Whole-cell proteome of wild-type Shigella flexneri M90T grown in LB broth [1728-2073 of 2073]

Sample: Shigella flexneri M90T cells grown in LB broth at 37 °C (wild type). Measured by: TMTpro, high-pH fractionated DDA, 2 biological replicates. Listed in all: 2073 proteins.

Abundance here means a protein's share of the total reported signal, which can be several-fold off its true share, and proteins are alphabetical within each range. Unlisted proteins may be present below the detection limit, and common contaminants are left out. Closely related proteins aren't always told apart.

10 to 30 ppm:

| Gene | Protein id | Description |
| --- | --- | --- |
| acrD | QCC30886.1 | multidrug efflux RND transporter permease AcrD |
| bolA | QCC32623.1 | transcriptional regulator BolA |
| cecR | QCC32314.1 | DNA-binding transcriptional regulator CecR |
| cho | QCC31713.1 | excinuclease Cho |
| cpxP | QCC34273.1 | cell-envelope stress modulator CpxP |
| crfC | QCC33251.1 | clamp-binding protein CrfC |
| csiE | QCC30826.1 | stationary phase inducible protein CsiE |
| cysC | QCC30691.1 | adenylyl-sulfate kinase |
| dacB | QCC34029.1 | serine-type D-Ala-D-Ala carboxypeptidase |
| dusC | QCC31153.1 | tRNA dihydrouridine(16) synthase DusC |
| EKN05_000475 | QCC30443.1 | HyaD/HybD family hydrogenase maturationendopeptidase |
| EKN05_000585 | QCC30456.1 | nucleoside permease |
| EKN05_001090 | QCC30538.1 | IS3 family transposase |
| EKN05_001130 | QCC30544.1 | LysR family transcriptional regulator |
| EKN05_001770 | QCC30651.1 | LacI family DNA-binding transcriptionalregulator |
| EKN05_002090 | QCC30704.1 | DUF4376 domain-containing protein |
| EKN05_003945 | QCC31003.1 | UbiX family flavin prenyltransferase |
| EKN05_005865 | QCC31297.1 | heavy metal sensor histidine kinase |
| EKN05_006395 | QCC31375.1 | VOC family protein |
| EKN05_006785 | QCC31434.1 | DNA polymerase III subunit theta |
| EKN05_008650 | QCC31699.1 | DUF481 domain-containing protein |
| EKN05_008885 | QCC31734.1 | DNA topoisomerase III |
| EKN05_009325 | QCC31800.1 | site-specific integrase |
| EKN05_009705 | QCC31857.1 | CMD domain-containing protein |
| EKN05_010320 | QCC31962.1 | YcgN family cysteine cluster protein |
| EKN05_010960 | QCC32071.1 | recombinase family protein |
| EKN05_012430 | QCC32301.1 | glutamine ABC transporter permease |
| EKN05_012485 | QCC32310.1 | malate/lactate/ureidoglycolate dehydrogenase |
| EKN05_012965 | QCC32382.1 | deaminated glutathione amidase |
| EKN05_014195 | QCC32564.1 | ABC transporter permease |
| EKN05_015105 | QCC32723.1 | GNAT family N-acetyltransferase |
| EKN05_015945 | QCC32863.1 |  |
| EKN05_016825 | QCC33016.1 | metal-dependent hydrolase |
| EKN05_016850 | QCC33020.1 | pyrimidine 5'-nucleotidase |
| EKN05_016960 | QCC33036.1 | homoprotocatechuate degradative operon repressor |
| EKN05_018135 | QCC33221.1 | YjbQ family protein |
| EKN05_018465 | QCC33279.1 | Na/Pi cotransporter family protein |
| EKN05_018695 | QCC33311.1 | UDP-N-acetylenolpyruvoylglucosamine reductase |
| EKN05_018810 | QCC33326.1 | AraC family transcriptional regulator |
| EKN05_019825 | QCC34263.1 | DUF3748 domain-containing protein |
| EKN05_019960 | QCC33507.1 | hypothetical protein |
| EKN05_020845 | QCC33653.1 | UTRA domain-containing protein |
| EKN05_021140 | QCC33700.1 | LysR family transcriptional regulator |
| EKN05_021800 | QCC33808.1 | N-acetyltransferase |
| EKN05_021950 | QCC33836.1 | AbrB/MazE/SpoVT family DNA-bindingdomain-containing protein |
| EKN05_022100 | QCC33866.1 | hypothetical protein |
| EKN05_022250 | QCC33894.1 | hydrolase |
| EKN05_023130 | QCC34050.1 | U32 family peptidase |
| EKN05_023555 | QCC34295.1 | hypothetical protein |
| EKN05_023745 | QCC34314.1 | GNAT family N-acetyltransferase |
| EKN05_024700 | QCC34411.1 | Mxi-Spa secretion machinery protein MxiL |
| elyC | QCC32193.1 | envelope biogenesis factor ElyC |
| emtA | QCC31949.1 | membrane-bound lytic murein transglycosylaseEmtA |
| eptB | QCC33727.1 | kdo(2)-lipid A phosphoethanolamine7''-transferase |
| fadR | QCC31957.1 | fatty acid metabolism transcriptional regulatorFadR |
| ftsW | QCC34231.1 | cell division protein FtsW |
| gadW | QCC33356.1 | acid resistance transcriptional activator GadW |
| gadX | QCC33355.1 | DNA-binding transcriptional regulator GadX |
| gluQRS | QCC32878.1 | tRNA glutamyl-Q(34) synthetase GluQRS |
| gsiA | QCC32284.1 | glutathione ABC transporter ATP-binding proteinGsiA |
| hdhA | QCC31589.1 | 7-alpha-hydroxysteroid dehydrogenase |
| hmsP | QCC33708.1 | biofilm formation regulator HmsP |
| hprR | QCC34148.1 | DNA-binding response regulator HprR |
| kdsC | QCC34014.1 | 3-deoxy-manno-octulosonate-8-phosphatase KdsC |
| kduD | QCC30541.1 | 2-dehydro-3-deoxy-D-gluconate 5-dehydrogenaseKduD |
| leuA | QCC32931.1 | 2-isopropylmalate synthase |
| lptC | QCC34013.1 | LPS export ABC transporter periplasmic proteinLptC |
| lpxH | QCC32554.1 | UDP-2,3-diacylglucosamine diphosphatase |
| lpxK | QCC32198.1 | tetraacyldisaccharide 4'-kinase |
| malX | QCC31587.1 | PTS maltose transporter subunit IICB |
| mdtK | QCC31545.1 | multidrug efflux MATE transporter MdtK |
| melA | QCC33259.1 | alpha-galactosidase |
| mnmC | QCC30990.1 | bifunctional tRNA(5-methylaminomethyl-2-thiouridine)(34)-methyltransferase |
| mpaA | QCC31823.1 | murein tripeptide amidase MpaA |
| nadC | QCC32905.1 | carboxylating nicotinate-nucleotidediphosphorylase |
| nagK | QCC32010.1 | N-acetylglucosamine kinase |
| napG | QCC31093.1 | ferredoxin-type protein NapG |
| oppC | QCC31898.1 | oligopeptide ABC transporter permease OppC |
| pdxK | QCC30923.1 | pyridoxine/pyridoxal/pyridoxamine kinase |
| pldB | QCC33612.1 | lysophospholipase L2 |
| prmC | QCC31926.1 | peptide chain release factor N(5)-glutaminemethyltransferase |
| pspC | QCC31838.1 | envelope stress response membrane protein PspC |
| ptrB | QCC31432.1 | oligopeptidase B |
| purN | QCC30858.1 | phosphoribosylglycinamide formyltransferase |
| pxpB | QCC32447.1 | 5-oxoprolinase subunit PxpB |
| recX | QCC30637.1 | recombination regulator RecX |
| relB | QCC31659.1 | type II toxin-antitoxin system antitoxin RelB |
| rfaC | QCC33416.1 | lipopolysaccharide heptosyltransferase RfaC |
| rfaQ | QCC33424.1 | lipopolysaccharide core heptosyltransferase RfaQ |
| rffC | QCC33579.1 | dTDP-4-amino-4,6-dideoxy-D-galactoseacyltransferase |
| rimJ | QCC32058.1 | 30S ribosomal protein S5 alanineN-acetyltransferase |
| rppH | QCC30553.1 | RNA pyrophosphohydrolase |
| rseA | QCC30783.1 | anti-sigma-E factor RseA |
| rssA | QCC31907.1 | patatin-like phospholipase RssA |
| rutR | QCC32101.1 | HTH-type transcriptional regulator RutR |
| sbmA | QCC32685.1 | peptide antibiotic transporter SbmA |
| secG | QCC34036.1 | preprotein translocase subunit SecG |
| trpF | QCC31882.1 | bifunctional indole-3-glycerol-phosphate synthase |
| tsaE | QCC33085.1 | tRNA(adenosine(37)-N6)-threonylcarbamoyltransferase complexATPase subunit type 1 TsaE |
| ubiH | QCC30517.1 | 2-octaprenyl-6-methoxyphenyl hydroxylase |
| ydcY | QCC31489.1 | DUF2526 domain-containing protein |
| yedF | QCC31328.1 | putative sulfurtransferase YedF |
| yehX | QCC31162.1 | glycine betaine ABC transporter ATP bindingprotein YehX |
| yieH | QCC33510.1 | 6-phosphogluconate phosphatase |
| yihI | QCC33645.1 | Der GTPase-activating protein YihI |
| zinT | QCC31294.1 | metal-binding protein ZinT |

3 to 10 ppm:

| Symbol | Accession | Name |
| --- | --- | --- |
| aaeR | QCC33977.1 | HTH-type transcriptional activator AaeR |
| acrR | QCC32595.1 | multidrug efflux transporter transcriptionalrepressor AcrR |
| ada | QCC31085.1 | bifunctional DNA-binding transcriptional |
| ansA | QCC31738.1 | L-asparaginase 1 |
| apaG | QCC32952.1 | Co2+/Mg2+ efflux protein ApaG |
| argC | QCC33322.1 | N-acetyl-gamma-glutamyl-phosphate reductase |
| arnB | QCC31056.1 | UDP-4-amino-4-deoxy-L-arabinose aminotransferase |
| astD | QCC31717.1 | succinylglutamate-semialdehyde dehydrogenase |
| bdcA | QCC33152.1 | SDR family oxidoreductase |
| betI | QCC32695.1 | transcriptional regulator BetI |
| bioA | QCC32334.1 | adenosylmethionine--8-amino-7-oxononanoatetransaminase |
| btsS | QCC31177.1 | two-component regulatory system sensor histidinekinase BtsS |
| ccdA | QCC34373.1 | type II toxin-antitoxin system antitoxin CcdA |
| chbA | QCC31708.1 | PTS N,N'-diacetylchitobiose transporter subunitIIA |
| cirA | QCC31139.1 | catecholate siderophore receptor CirA |
| csiD | QCC30609.1 | carbon starvation induced protein CsiD |
| cutA | QCC33111.1 | divalent cation tolerance protein CutA |
| cycA | QCC33118.1 | D-serine/D-alanine/glycine transporter |
| dauA | QCC31932.1 | C4-dicarboxylic acid transporter DauA |
| dbpA | QCC31455.1 | ATP-dependent RNA helicase DbpA |
| dcuS | QCC33266.1 | two-component system sensor histidine kinaseDcuS |
| dhaL | QCC31939.1 | dihydroxyacetone kinase ADP-binding subunit DhaL |
| dhaR | QCC31937.1 | PTS-dependent dihydroxyacetone kinase operontranscriptional regulator DhaR |
| dinF | QCC33210.1 | MATE family efflux transporter DinF |
| dnaT | QCC33030.1 | primosomal protein DnaT |
| dppC | QCC33723.1 | dipeptide ABC transporter permease DppC |
| dusB | QCC33961.1 | tRNA dihydrouridine synthase DusB |
| EKN05_000700 | QCC30478.1 | SprT family zinc-dependent metalloprotease |
| EKN05_001005 | QCC30527.1 | tyrosine recombinase XerD |
| EKN05_001380 | QCC30588.1 | DUF2799 domain-containing protein |
| EKN05_001480 | QCC30606.1 | integrase |
| EKN05_001780 | QCC30653.1 | 6-phospho-beta-glucosidase |
| EKN05_001790 | QCC30655.1 | cytoplasmic protein |
| EKN05_002060 | QCC30700.1 | FAD-dependent oxidoreductase |
| EKN05_002285 | QCC34118.1 | antitermination protein |
| EKN05_002460 | QCC30756.1 | flavodoxin |
| EKN05_002600 | QCC30780.1 | tRNA(1)(Val)(adenine(37)-N(6))-methyltransferase |
| EKN05_003255 | QCC30887.1 | oxidoreductase FeS-binding subunit |
| EKN05_003560 | QCC30936.1 | putative DNA-binding transcriptional regulator |
| EKN05_003565 | QCC30937.1 | putative DNA-binding transcriptional regulator |
| EKN05_003635 | QCC30949.1 | response regulator transcription factor |
| EKN05_004050 | QCC31022.1 | SLC13 family permease |
| EKN05_004505 | QCC31101.1 | heme lyase CcmF/NrfE family subunit |
| EKN05_004580 | QCC31114.1 | ABC transporter permease |
| EKN05_004695 | QCC31136.1 | YeiH family protein |
| EKN05_005140 | QCC31200.1 | DeoR/GlpR transcriptional regulator |
| EKN05_005925 | QCC31305.1 | DUF808 domain-containing protein |
| EKN05_006235 | QCC31353.1 | non-heme ferritin-like protein |
| EKN05_006460 | QCC31385.1 | hypothetical protein |
| EKN05_006805 | QCC31438.1 | integrase |
| EKN05_007010 | QCC31461.1 | YdbH family protein |
| EKN05_007150 | QCC31476.1 | LysR family transcriptional regulator |
| EKN05_007175 | QCC31481.1 | LbetaH domain-containing protein |
| EKN05_007650 | QCC31542.1 | FAD-NAD(P)-binding protein |
| EKN05_007860 | QCC31576.1 | electron transport complex subunit E |
| EKN05_008075 | QCC31611.1 | LysR family transcriptional regulator |
| EKN05_008215 | QCC31632.1 | tagaturonate reductase |
| EKN05_008235 | QCC31636.1 | trans-aconitate 2-methyltransferase |
| EKN05_008440 | QCC31667.1 | hypothetical protein |
| EKN05_008810 | QCC31723.1 | carboxymuconolactone decarboxylase familyprotein |
| EKN05_008845 | QCC31728.1 | sulfurtransferase |
| EKN05_008865 | QCC31732.1 | NADP-specific glutamate dehydrogenase |
| EKN05_008965 | QCC31745.1 | DUF1315 family protein |
| EKN05_009475 | QCC31819.1 | alpha/beta hydrolase |
| EKN05_009805 | QCC31873.1 | DUF2498 family protein |
| EKN05_009835 | QCC31879.1 | 5'-3' exoribonuclease |
| EKN05_009870 | QCC31885.1 | hypothetical protein |
| EKN05_010205 | QCC31942.1 | iron ABC transporter substrate-binding protein |
| EKN05_010215 | QCC31944.1 | ABC transporter ATP-binding protein |
| EKN05_010260 | QCC31951.1 | potassium/proton antiporter |
| EKN05_011400 | QCC32129.1 | polysaccharide export protein |
| EKN05_011415 | QCC32132.1 | AppA family phytase/histidine-type acidphosphatase |
| EKN05_011725 | QCC32186.1 | DUF882 domain-containing protein |
| EKN05_011815 | QCC32203.1 | metalloprotease |
| EKN05_012300 | QCC32279.1 | GGDEF domain-containing protein |
| EKN05_012615 | QCC32333.1 | biotin synthase |
| EKN05_013340 | QCC32443.1 | DUF1722 domain-containing protein |
| EKN05_013375 | QCC32449.1 | endonuclease VIII |
| EKN05_013455 | QCC32463.1 | GntR family transcriptional regulator |
| EKN05_014250 | QCC32574.1 | glutaminase |
| EKN05_014300 | QCC32583.1 | acetyl esterase |
| EKN05_014440 | QCC32609.1 | SmdB family multidrug efflux ABC transporter |
| EKN05_014600 | QCC32637.1 | MFS transporter |
| EKN05_014685 | QCC32654.1 | DUF3251 domain-containing protein |
| EKN05_015240 | QCC32744.1 | helicase DnaB |
| EKN05_015555 | QCC32799.1 | coat protein |
| EKN05_015805 | QCC32836.1 | YaeP family protein |
| EKN05_016115 | QCC32893.1 | hypothetical protein |
| EKN05_017390 | QCC33104.1 | hypothetical protein |
| EKN05_017820 | QCC33167.1 | N-acetylneuraminate epimerase |
| EKN05_018185 | QCC33230.1 | Na+/H+ antiporter |
| EKN05_018250 | QCC33242.1 | sel1 repeat family protein |
| EKN05_018505 | QCC33284.1 | acetyltransferase |
| EKN05_018555 | QCC34250.1 | DUF1481 domain-containing protein |
| EKN05_019850 | QCC33488.1 | 2-dehydro-3-deoxygalactonokinase |
| EKN05_020295 | QCC33559.1 | acetolactate synthase 2 catalytic subunit |
| EKN05_020515 | QCC33597.1 | DUF484 domain-containing protein |
| EKN05_021445 | QCC33746.1 | ArsR family transcriptional regulator |
| EKN05_021610 | QCC34281.1 | ABC-2 transporter permease |
| EKN05_021900 | QCC33826.1 | RtcB family protein |
| EKN05_021945 | QCC33835.1 | type II toxin-antitoxin system PemK/MazF familytoxin |
| EKN05_022225 | QCC33889.1 | hypothetical protein |
| EKN05_022240 | QCC33892.1 | phosphoribulokinase |
| EKN05_022270 | QCC33897.1 | YheV family putative metal-binding protein |
| EKN05_022775 | QCC33988.1 | cell division protein ZapE |
| EKN05_023245 | QCC34070.1 | 2-hydroxy-3-oxopropionate reductase |
| EKN05_023355 | QCC34089.1 | hypothetical protein |
| EKN05_023875 | QCC34327.1 | IS4-like element ISSfl1 family transposase |
| etp | QCC32130.1 | protein-tyrosine-phosphatase Etp |
| fepC | QCC32522.1 | iron-enterobactin ABC transporter ATP-bindingprotein |
| finO | QCC34356.1 | fertility inhibition protein FinO |
| folK | QCC32880.1 | 2-amino-4-hydroxy-6-hydroxymethyldihydropteridinediphosphokinase |
| gudD | QCC30753.1 | glucarate dehydratase |
| hemP | QCC31683.1 | hemin uptake protein HemP |
| hpaD | QCC33039.1 | 3,4-dihydroxyphenylacetate 2,3-dioxygenase |
| hyaB | QCC32140.1 | Ni/Fe-hydrogenase large subunit |
| hybG | QCC30446.1 | hydrogenase 2 maturation protein |
| hybO | QCC30439.1 | hydrogenase 2 small subunit |
| hypE | QCC30671.1 | hydrogenase maturation carbamoyl dehydrataseHypE |
| hypF | QCC30649.1 | carbamoyltransferase HypF |
| hypT | QCC33183.1 | hypochlorite stress DNA-binding transcriptionalregulator HypT |
| inaA | QCC31066.1 | lipopolysaccharide kinase InaA |
| iraM | QCC31668.1 | anti-adapter protein IraM |
| iraP | QCC32680.1 | anti-adapter protein IraP |
| kduI | QCC30540.1 | 5-dehydro-4-deoxy-D-glucuronate isomerase |
| kefC | QCC32955.1 | glutathione-regulated potassium-efflux systemprotein KefC |
| kefF | QCC32956.1 | glutathione-regulated potassium-efflux systemoxidoreductase KefF |
| kgtP | QCC30768.1 | alpha-ketoglutarate permease |
| leuB | QCC32932.1 | 3-isopropylmalate dehydrogenase |
| lsrA | QCC31642.1 | autoinducer 2 ABC transporter ATP-binding proteinLsrA |
| lsrR | QCC31643.1 | transcriptional regulator LsrR |
| lysA | QCC30545.1 | diaminopimelate decarboxylase |
| malI | QCC31588.1 | Mal regulon transcriptional regulator MalI |
| marC | QCC31626.1 | NAAT family transporter MarC |
| menE | QCC31048.1 | o-succinylbenzoate--CoA ligase |
| metA | QCC33283.1 | homoserine O-succinyltransferase |
| modC | QCC32491.1 | molybdenum ABC transporter ATP-binding proteinModC |
| murP | QCC30914.1 | PTS N-acetylmuramic acid transporter subunitsIIBC |
| mzrA | QCC34091.1 | EnvZ/OmpR regulon moderator MzrA |
| napH | QCC31094.1 | quinol dehydrogenase ferredoxin subunit NapH |
| nrdG | QCC33141.1 | anaerobic ribonucleoside-triphosphatereductase-activating protein |
| nudK | QCC30888.1 | GDP-mannose pyrophosphatase NudK |
| pdeB | QCC32602.1 | cyclic-guanylate-specific phosphodiesterase PdeB |
| pdxH | QCC31571.1 | pyridoxamine 5'-phosphate oxidase |
| phrB | QCC32444.1 | deoxyribodipyrimidine photo-lyase |
| plsC | QCC30424.1 | 1-acylglycerol-3-phosphate O-acyltransferase |
| plsX | QCC32038.1 | phosphate acyltransferase PlsX |
| pqiC | QCC32161.1 | membrane integrity-associated transporter subunitPqiC |
| pspB | QCC31839.1 | envelope stress response membrane protein PspB |
| puuR | QCC31845.1 | HTH-type transcriptional regulator PuuR |
| qseE | QCC30809.1 | two component system sensor histidine kinase |
| rbsD | QCC33549.1 | D-ribose pyranase |
| recN | QCC30601.1 | DNA repair protein RecN |
| rimI | QCC33021.1 | ribosomal-protein-alanine N-acetyltransferase |
| rsxD | QCC31578.1 | electron transport complex subunit RsxD |
| rsxG | QCC31577.1 | electron transport complex subunit RsxG |
| sanA | QCC31149.1 | outer membrane permeability protein SanA |
| sapC | QCC31852.1 | peptide ABC transporter permease SapC |
| surE | QCC30685.1 | 5'/3'-nucleotidase SurE |
| torT | QCC32119.1 | TMAO reductase system periplasmic protein TorT |
| traX | QCC34357.1 | type-F conjugative transfer system pilinacetylase TraX |
| trpE | QCC31880.1 | anthranilate synthase component I |
| trpR | QCC33002.1 | trp operon repressor |
| tyrP | QCC31348.1 | tyrosine transporter TyrP |
| uhpB | QCC33467.1 | signal transduction histidine-protein |
| ulaD | QCC33062.1 | 3-keto-L-gulonate-6-phosphate decarboxylase UlaD |
| xerC | QCC33598.1 | tyrosine recombinase XerC |
| xseB | QCC32644.1 | exodeoxyribonuclease VII small subunit |
| xylB | QCC33365.1 | xylulokinase |
| xylF | QCC33366.1 | D-xylose ABC transporter substrate-bindingprotein |
| yacG | QCC32911.1 | DNA gyrase inhibitor YacG |
| yajL | QCC32642.1 | protein deglycase YajL |
| ybcL | QCC31323.1 | Raf kinase inhibitor-like protein YbcL |
| ybeY | QCC32412.1 | rRNA maturation RNase YbeY |
| ychO | QCC31917.1 | inverse autotransporter invasin YchO |
| ydjY | QCC31721.1 | protein YdjY |
| yefM | QCC31257.1 | YoeB-YefM toxin-antitoxin system antitoxin YefM |
| yehY | QCC31161.1 | glycine betaine ABC transporter permease YehY |
| yfhL | QCC30793.1 | 4Fe-4S dicluster ferredoxin YfhL |
| yihV | QCC33664.1 | sulfofructose kinase |
| zapC | QCC32167.1 | cell division protein ZapC |

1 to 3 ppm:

| Gene | Protein id | Name |
| --- | --- | --- |
| aceA | QCC33282.1 | isocitrate lyase |
| actP | QCC33231.1 | cation/acetate symporter ActP |
| appC | QCC32135.1 | cytochrome bd-II oxidase subunit 1 |
| arnA | QCC31054.1 | bifunctional UDP-4-amino-4-deoxy-L-arabinose |
| aroL | QCC32674.1 | shikimate kinase AroL |
| caiC | QCC34237.1 | crotonobetaine/carnitine-CoA ligase |
| chaA | QCC31921.1 | sodium-potassium/proton antiporter ChaA |
| clsB | QCC32320.1 | cardiolipin synthase ClsB |
| dinB | QCC32720.1 | DNA polymerase IV |
| EKN05_001545 | QCC30615.1 | transcriptional regulator |
| EKN05_002830 | QCC30815.1 | sugar ABC transporter substrate-binding protein |
| EKN05_002970 | QCC30840.1 | IS110 family transposase |
| EKN05_003115 | QCC30865.1 | AI-2E family transporter |
| EKN05_003365 | QCC30904.1 | hypothetical protein |
| EKN05_003520 | QCC30932.1 | bile acid:sodium symporter |
| EKN05_003525 | QCC30933.1 | LysR family transcriptional regulator |
| EKN05_005895 | QCC31300.1 | IS3 family transposase |
| EKN05_006240 | QCC31354.1 | arabinose ABC transporter substrate-bindingprotein |
| EKN05_008230 | QCC31635.1 | hypothetical protein |
| EKN05_008310 | QCC31647.1 | YnfC family lipoprotein |
| EKN05_008365 | QCC31656.1 | mannitol dehydrogenase family protein |
| EKN05_009190 | QCC31783.1 | DUF1480 family protein |
| EKN05_013085 | QCC32404.1 | molecular chaperone HscC |
| EKN05_013840 | QCC32525.1 | enterochelin esterase |
| EKN05_015340 | QCC32761.1 | DUF551 domain-containing protein |
| EKN05_016535 | QCC32964.1 | carnitinyl-CoA dehydratase |
| EKN05_018200 | QCC33232.1 | DUF485 domain-containing protein |
| EKN05_018825 | QCC33329.1 | formate C-acetyltransferase |
| EKN05_019250 | QCC33396.1 | hypothetical protein |
| EKN05_023520 | QCC34293.1 | transcriptional regulator |
| EKN05_024445 | QCC34383.1 | type II toxin-antitoxin system RelB/DinJ familyantitoxin |
| ftsB | QCC30689.1 | cell division protein FtsB |
| gatY | QCC34138.1 | tagatose-bisphosphate aldolase subunit GatY |
| glpG | QCC33823.1 | rhomboid family intramembrane serine proteaseGlpG |
| glpK | QCC33348.1 | glycerol kinase |
| lamB | QCC33203.1 | maltoporin LamB |
| pmrB | QCC34248.1 | two-component system sensor histidine kinasePmrB |
| rbsR | QCC33552.1 | transcriptional regulator RbsR |
| rluA | QCC32946.1 | bifunctional tRNA pseudouridine(32) synthase/23SrRNA pseudouridine(746) synthase RluA |
| rssB | QCC31906.1 | two-component system response regulator RssB |
| soxR | QCC33228.1 | redox-sensitive transcriptional activator SoxR |
| tdcD | QCC34077.1 | propionate kinase |
| thiF | QCC33297.1 | thiazole biosynthesis adenylyltransferase ThiF |
| truC | QCC30757.1 | tRNA pseudouridine(65) synthase TruC |
| ybiX | QCC32307.1 | PKHD-type hydroxylase YbiX |
| ydjG | QCC31741.1 | NADH-dependent methylglyoxal reductase |
| yiaY | QCC33387.1 | L-threonine dehydrogenase |
| zraR | QCC33287.1 | sigma-54-dependent response regulatortranscription factor ZraR |

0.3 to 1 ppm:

| Gene name | Accession | Protein |
| --- | --- | --- |
| ampH | QCC32686.1 | D-alanyl-D-alanine-carboxypeptidase/endopeptidaseAmpH |
| EKN05_009630 | QCC31843.1 | FAD-binding oxidoreductase |
| EKN05_011410 | QCC32131.1 | tyrosine-protein kinase |
| EKN05_012400 | QCC32296.1 | phosphoethanolamine transferase |
| EKN05_017475 | QCC33114.1 | 3-ketoacyl-ACP reductase |
| EKN05_018975 | QCC33353.1 | cytochrome c peroxidase |
| EKN05_019820 | QCC33485.1 | YceK/YidQ family lipoprotein |
| EKN05_020890 | QCC33662.1 | sulfofructosephosphate aldolase |
| EKN05_023180 | QCC34060.1 | YraN family protein |
| rtcA | QCC33827.1 | RNA 3'-terminal phosphate cyclase |

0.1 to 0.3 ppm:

| Gene | Accession | Protein name |
| --- | --- | --- |
| EKN05_021790 | QCC33806.1 | DUF2756 family protein |